C4B63_49g136 – glutathione-specific gamma-glutamylcyclotransferase in Trypanosoma cruzi

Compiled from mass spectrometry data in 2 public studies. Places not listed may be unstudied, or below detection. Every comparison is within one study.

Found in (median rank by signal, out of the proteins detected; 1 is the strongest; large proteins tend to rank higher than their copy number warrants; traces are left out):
trypomastigotes | rank 1200 of 2300 (1 study)
cultured cells (Trypanosoma cruzi with Rattus norvegicus) | rank 1500 of 3100 (1 study)
cultured cells | rank 2000 of 3200 (1 study)

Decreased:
metacyclic trypomastigotes vs epimastigotes [Trypanosoma cruzi Sylvio X10 metacyclic trypomastigotes purified from culture vs Trypanosoma cruzi Sylvio X10 epimastigotes from axenic culture]: 1.7x (n=4)